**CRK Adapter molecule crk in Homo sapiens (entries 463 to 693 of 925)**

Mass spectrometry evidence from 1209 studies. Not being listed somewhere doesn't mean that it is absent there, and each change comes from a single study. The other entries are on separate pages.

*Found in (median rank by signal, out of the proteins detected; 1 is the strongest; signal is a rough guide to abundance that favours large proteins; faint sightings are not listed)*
• IGROV1 cells — #1900 of 5200 (1 study)
• SK-N-SH cells (Homo sapiens with Japanese encephalitis virus) — #1500 of 3200 (1 study)
• testis — #1700 of 3900 (2 studies, 1100 to 2300)
• Ishikawa cells — #2000 of 5400 (2 studies, 1600 to 2300)
• prostate cancer organoids — #2300 of 7100 (1 study)
• H4 neuroglioma cells — #1600 of 3500 (1 study)
• Hs 578T cells — #2000 of 5600 (2 studies, 1100 to 3000)
• urothelial tumor cells — #1700 of 3700 (1 study)
• placental villi — #1500 of 3200 (1 study)
• MO3.13 cells — #1400 of 2600 (2 studies, 1200 to 1500)
• mature monocyte-derived dendritic cells (Homo sapiens with human herpesvirus 2) — #1700 of 3800 (1 study)
• Merkel cell carcinoma xenograft tumor (Homo sapiens with Mus musculus) — #2800 of 11000 (1 study)
• monocyte-derived macrophages — #2100 of 5700 (6 studies, 1400 to 4700)
• liver spheroids — #2100 of 5900 (1 study)
• HepaRG cells — #1300 of 2200 (3 studies, 1300 to 1400)
• pancreatic islets — #2000 of 5200 (2 studies, 1900 to 2100)
• monocyte-derived mature dendritic cells — #1700 of 3900 (1 study)
• CHLA-266 cells — #1400 of 2700 (1 study)
• 22Rv1 cells — #2000 of 5200 (7 studies, 1600 to 4200)
• HepG2 cells — #2100 of 6000 (20 studies, middle half 1600 to 2600)
• EGI-1 cells — #2100 of 5800 (1 study)
• thyroid gland — #1800 of 4100 (2 studies, 1100 to 2400)
• mobilized peripheral blood CD34+ cells — #2500 of 8300 (1 study)
• SK-OV-3 cells — #1700 of 3900 (5 studies, 540 to 2200)
• pancreatic tumor stroma — #1200 of 1900 (1 study)
• monocyte-derived mature dendritic cells (Homo sapiens with Human alphaherpesvirus 1) — #1700 of 3900 (1 study)
• amnion — #1300 of 2100 (1 study)
• adipocytes — #1700 of 3700 (2 studies, 1200 to 2200)
• urine — #1200 of 1900 (2 studies, 1000 to 1400)
• CaOV3 cells — #2000 of 5000 (1 study)
• placental villi (Homo sapiens with Zika virus) — #1600 of 3200 (1 study)
• neural stem cell spheroids — #1400 of 2600 (1 study)
• MDA-MB-468 cells — #2100 of 5600 (5 studies, 1000 to 2300)
• SUM159PT cells — #2100 of 5600 (5 studies, 1500 to 2800)
• PANC-1 and stellate cell co-culture — #1300 of 2200 (1 study)
• epidermal keratinocytes — #1600 of 3400 (2 studies, 1300 to 2000)
• monocyte-derived mature dendritic cells (Homo sapiens with Human alphaherpesvirus 2) — #1800 of 3900 (1 study)
• SUIT-2 cells — #1400 of 2300 (2 studies, 1300 to 1400)
• cultured cancer cells — #2600 of 8300 (1 study)
• myotubes — #1700 of 3500 (2 studies, 1300 to 2000)
• mesenchymal stem cells — #2300 of 6300 (3 studies, 1200 to 3300)
• iPSC-derived astrocytes — #2400 of 6800 (4 studies, 840 to 2900)
• UPMM2 cells — #1600 of 3000 (1 study)
• hepatocytes — #1700 of 3500 (7 studies, 1100 to 2300)
• occipital cortex — #1800 of 3800 (1 study)
• iPSC-derived midbrain progenitor cells — #2400 of 6700 (1 study)
• T47D cells — #2000 of 4800 (7 studies, 780 to 2200)
• C-28/I2 cells — #1800 of 3800 (1 study)
• hTERT-BJ-5ta fibroblasts — #1400 of 2300 (1 study)
• amniotic fluid — #1200 of 1800 (1 study)
• HPAF-II cells — #1500 of 2700 (3 studies, 870 to 1700)
• stem cell-derived cardiomyocyte aggregates — #1800 of 4000 (1 study)
• left atrium — #2100 of 5300 (1 study)
• kidney — #1600 of 3100 (6 studies, 620 to 1900)
• metastatic tumor — #1300 of 2100 (1 study)
• aortic smooth muscle cells — #2100 of 5300 (1 study)
• OVSAHO cells — #2100 of 5000 (1 study)
• SK-N-SH cells — #1700 of 3300 (1 study)
• patient-derived tumoroids — #2400 of 6600 (1 study)
• AGS cells — #2100 of 5300 (3 studies, 2000 to 2200)
• heart — #1700 of 3100 (4 studies, 700 to 2000)
• Calu-3 cells — #2600 of 7400 (2 studies, 2500 to 2700)
• colon submucosa/wall — #1600 of 3000 (1 study)
• ovary — #1800 of 3600 (2 studies, 1400 to 2200)
• PeTa cells — #1800 of 3700 (1 study)
• ACH-3P cells — #1500 of 2600 (1 study)
• SKOV3-IP1 cells — #2400 of 6300 (1 study)
• anterior lens capsule — #2200 of 5500 (1 study)
• stem cell-derived cerebral organoids — #2200 of 5600 (1 study)
• thrombus — #1400 of 2300 (1 study)
• SK-N-BE(2) cells (Homo sapiens with Human alphaherpesvirus 3) — #2200 of 5600 (1 study)
• ileum — #1800 of 3500 (1 study)
• SiHa cells (Homo sapiens with Human papillomavirus type 16) — #1900 of 3900 (1 study)
• meninges — #1600 of 2800 (2 studies, 1400 to 1700)
• NCI-H838 cells — #1700 of 3100 (1 study)
• LPS141 cells — #2400 of 6600 (1 study)
• DKFZ-BT66 cells — #2300 of 5700 (1 study)
• Capan-2 cells — #2100 of 4900 (1 study)
• SU.86.86 cells — #2700 of 7900 (1 study)
• LNCaP AI cells — #2500 of 6700 (1 study)
• aortic valve — #1900 of 3800 (1 study)
• OMM2.5 cells — #1800 of 3400 (1 study)
• right ventricle myocardium — #1600 of 2600 (1 study)
• HLE-B3 cells — #2100 of 4600 (1 study)
• adrenal gland — #2400 of 6300 (3 studies, 1800 to 3000)
• lung microvascular endothelial cells — #2100 of 4600 (1 study)
• stratum corneum — #1800 of 3500 (1 study)
• prostate — #1500 of 2500 (3 studies, 700 to 2500)
• mature monocyte-derived dendritic cells — #1900 of 3800 (1 study)
• HPAC cells — #1500 of 2400 (3 studies, 1300 to 3400)
• oral squamous cell carcinoma — #2100 of 4600 (1 study)
• nasal epithelium ALI culture (Homo sapiens with Severe acute respiratory syndrome coronavirus 2) — #2000 of 4300 (1 study)
• H460 cells — #2500 of 6500 (1 study)
• LS174T cells — #2100 of 4700 (2 studies, 1800 to 2400)
• skeletal muscle — #1800 of 3200 (5 studies, 1500 to 2700)
• placenta barrier model — #2600 of 7000 (1 study)
• nasal epithelium ALI culture — #2000 of 4300 (1 study)
• OV81.2 cells — #2600 of 7200 (1 study)
• gastric cancer cell lines — #2700 of 7500 (1 study)
• UMRC-2 cells — #1500 of 2400 (1 study)
• BT-20 cells — #2400 of 6000 (2 studies, 1300 to 3600)
• pheochromocytoma cells — #1900 of 3600 (1 study)
• C3A cells — #1800 of 3400 (1 study)
• cardiac organoids — #2300 of 5200 (2 studies, 2000 to 2500)
• WaGa cells (Homo sapiens with Merkel cell polyomavirus) — #2000 of 4200 (1 study)
• temporal artery — #2000 of 4200 (1 study)
• OE19 cells — #1800 of 3200 (1 study)
• iPSC-derived cardiomyocytes — #2500 of 6100 (6 studies, 1100 to 3800)
• blood platelets — #1900 of 3700 (2 studies, 1800 to 2000)
• NCI-H23 cells — #2300 of 5400 (2 studies, 1500 to 3200)
• glioma stem cells — #2900 of 8500 (2 studies, 1300 to 4500)
• SW1463 cells — #2900 of 8600 (1 study)
• NALM-6 cells — #2900 of 8100 (1 study)
• lung adenocarcinoma cells — #2700 of 7100 (2 studies, 1400 to 3900)
• ERα-CALUX cells — #2200 of 4700 (1 study)
• parietal cortex — #1900 of 3700 (1 study)
• QH cells — #1900 of 3500 (1 study)
• HK-2 cells — #2200 of 4600 (2 studies, 1600 to 2800)
• NLF cells — #1900 of 3600 (1 study)
• UPMD2 cells — #1800 of 3200 (1 study)
• SK-MEL-239 cells — #2200 of 4700 (1 study)
• MV4-11 cells — #2700 of 6700 (5 studies, 1900 to 3600)
• OKF6/TERT1 cells — #2100 of 4100 (1 study)
• EBC-1 cells — #2300 of 5000 (2 studies, 1700 to 2900)
• circulating osteoprogenitor cells — #1700 of 2900 (1 study)
• Panc 10.05 cells — #2400 of 5500 (1 study)
• leukemic stem/progenitor cells — #2900 of 7800 (1 study)
• bone marrow plasma cells — #2500 of 5900 (1 study)
• iPSC-derived microglia — #2300 of 4800 (4 studies, 1400 to 4200)
• gingival crevicular fluid (Homo sapiens with microbial community) — #1600 of 2500 (1 study)
• transplanted colon organoids — #2300 of 4700 (1 study)
• SK-N-BE(2) cells — #2700 of 6600 (2 studies, 2400 to 3000)
• THP-1 cells (Homo sapiens with Mycobacterium marinum) — #1800 of 3100 (1 study)
• trigeminal ganglion — #1600 of 2300 (1 study)
• JeKo-1 cells — #2500 of 5500 (1 study)
• K562 cells — #2600 of 6200 (19 studies, middle half 2100 to 2900)
• tumor pericytes — #2500 of 5600 (1 study)
• HEK293T cells (Homo sapiens with Severe acute respiratory syndrome coronavirus 2) — #2400 of 5200 (1 study)
• muscle-tendon tissue — #1900 of 3000 (1 study)
• interventricular septum — #2500 of 5400 (1 study)
• H9 embryonic stem cells — #2300 of 4600 (1 study)
• AML cells — #2600 of 5700 (3 studies, 2100 to 2600)
• T-ALL cells — #2900 of 7500 (1 study)
• embryonic stem cells — #2900 of 7100 (6 studies, 1800 to 3100)
• PL45 cells — #1700 of 2500 (1 study)
• spleen — #2000 of 3200 (1 study)
• myocardium — #1800 of 2800 (1 study)
• mammary epithelial and breast cancer cell lines — #2300 of 4300 (1 study)
• NIH:OVCAR-3 cells — #2400 of 4900 (1 study)
• occipital artery — #2200 of 4200 (1 study)
• BxPC-3 cells — #2000 of 3400 (2 studies)
• ovarian carcinoma — #2300 of 4400 (1 study)
• temporal lobe — #2100 of 3800 (1 study)
• myospheres — #1700 of 2500 (1 study)
• KM12 cells — #2600 of 5500 (2 studies, 2000 to 3100)
• 293T cells — #2600 of 5400 (2 studies, 1800 to 3300)
• pericytes (Homo sapiens with Severe acute respiratory syndrome coronavirus 2) — #2800 of 6500 (1 study)
• TIG-3 cells — #2900 of 6700 (1 study)
• GAMG cells — #2900 of 7000 (2 studies, 1700 to 4200)
• pericytes (Homo sapiens with Human immunodeficiency virus 1 with Severe acute respiratory syndrome coronavirus 2) — #2900 of 6500 (1 study)
• sperm — #2500 of 5000 (3 studies, 1900 to 3500)
• THP-1 macrophages — #2700 of 5500 (7 studies, 750 to 3500)
• OCI-Ly1 cells — #3200 of 7900 (1 study)
• DKFZ-BT40 cells — #2700 of 5600 (1 study)
• HCCLM3 cells — #2700 of 5800 (1 study)
• BE(2)-C cells — #2700 of 5400 (2 studies, 2100 to 3300)
• KMS-34 cells — #2500 of 4700 (1 study)
• ES-2 cells — #2500 of 4800 (1 study)
• TEX cells — #3000 of 6800 (1 study)
• craniopharyngioma — #2200 of 3600 (1 study)
• 451Lu cells — #2300 of 4000 (1 study)
• Huh7 cells (Homo sapiens with Severe acute respiratory syndrome coronavirus 2) — #2800 of 5900 (2 studies, 1700 to 3800)
• skin-derived mast cells — #2300 of 4100 (1 study)
• Jurkat cells — #3200 of 7500 (9 studies, middle half 2200 to 3400)
• 293T cells (Homo sapiens with Severe acute respiratory syndrome coronavirus 2) — #3200 of 7600 (1 study)
• SEM cells — #3400 of 8100 (1 study)
• olfactory mucosa — #2200 of 3300 (1 study)
• LS1034 cells — #3300 of 7900 (1 study)
• QBI-293 cells — #3100 of 7000 (1 study)
• platelets — #2300 of 3800 (2 studies, 2300 to 2400)
• HSMM-C3 cells — #2400 of 4100 (1 study)
• THP-1 cells — #2900 of 5900 (10 studies, middle half 2200 to 3800)
• prostate tumor orthograft (Homo sapiens with Mus musculus) — #2100 of 3100 (1 study)
• Huh7 cells (Homo sapiens with SARS coronavirus) — #3000 of 6500 (1 study)
• diffuse intrinsic pontine glioma cells — #2200 of 3300 (1 study)
• skull — #2700 of 5100 (1 study)
• lymphoma cell lines — #3600 of 9100 (1 study)
• tumor-associated macrophages — #2600 of 4700 (2 studies, 1200 to 4000)
• pelvis bone marrow — #2800 of 5500 (1 study)
• peripheral blood mononuclear cells — #3100 of 6500 (2 studies, 2600 to 3500)
• iPSC-derived cardioids — #2600 of 4600 (1 study)
• Purkinje cells — #2200 of 3400 (1 study)
• temporal cortex — #2700 of 4800 (2 studies, 2500 to 2800)
• IMR-32 cells — #2200 of 3200 (1 study)
• KYSE-270 cells — #3500 of 8300 (1 study)
• Kasumi-1 cells — #2500 of 4200 (1 study)
• pericytes — #3100 of 6500 (1 study)
• iPSC-derived cardiac cells — #3200 of 6800 (1 study)
• MEG-01 cells — #3300 of 7300 (2 studies, 3300 to 3400)
• middle temporal gyrus — #2200 of 3200 (1 study)
• HaCaT cells (Homo sapiens with Human alphaherpesvirus 1) — #3000 of 5800 (1 study)
• RC-K8 cells — #3500 of 7800 (1 study)
• sensorimotor cortex — #2300 of 3200 (1 study)
• skull bone marrow — #2600 of 4300 (1 study)
• soleus muscle — #2400 of 3600 (1 study)
• CCRF-CEM cells — #2500 of 3600 (1 study)
• SET-2 cells — #3100 of 5900 (1 study)
• neutrophils — #2900 of 5000 (1 study)
• HD-MB03 cells — #2700 of 4300 (2 studies, 2400 to 2900)
• hESC-derived organoids — #3500 of 7200 (1 study)
• LP-1 cells — #3700 of 8100 (1 study)
• mesangial cells — #3400 of 6800 (1 study)
• AMO-1 cells — #3000 of 5300 (1 study)
• MUTZ-3 cells — #2700 of 4200 (1 study)
• urothelial tumoroids — #2600 of 3800 (1 study)
• pleura — #3100 of 5500 (1 study)
• THP-1 cells (Homo sapiens with Semliki Forest virus) — #3000 of 4900 (1 study)
• right atrial appendage — #2700 of 3900 (1 study)
• NCI-H660 cells — #4100 of 9500 (1 study)
• bile duct — #2900 of 4600 (1 study)
• OPM-2 cells — #3900 of 8100 (1 study)
• K029A cells — #3500 of 6600 (1 study)
• U1 cells (Homo sapiens with Human immunodeficiency virus 1) — #3500 of 6400 (1 study)
• U937 cells — #3400 of 6100 (4 studies, 2600 to 3900)
• synovial membrane — #3600 of 7000 (1 study)
• metastatic pancreatic ductal adenocarcinoma tumor — #3700 of 7000 (1 study)
• THP-1 macrophages (Homo sapiens with Vaccinia virus) — #3800 of 7200 (1 study)
• PEO1 cells — #3600 of 6300 (1 study)
• SaOS-2 cells — #3400 of 5400 (2 studies, 2300 to 4400)
• induced hepatocytes — #3500 of 5900 (1 study)
• SK-N-BE(2)-C cells — #3200 of 4700 (1 study)